# TG 16:0_18:1_18:0

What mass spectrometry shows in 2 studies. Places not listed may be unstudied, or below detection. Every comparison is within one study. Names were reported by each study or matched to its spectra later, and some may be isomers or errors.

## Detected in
  feces (Homo sapiens) | 1 study
  lung (Mus musculus) | 1 study
  lung (Mus musculus with Mycobacterium tuberculosis) | 1 study

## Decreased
  12 weeks after Mycobacterium tuberculosis infection vs uninfected [lung of adult female BALB/c mice]: 1.6× (n=5)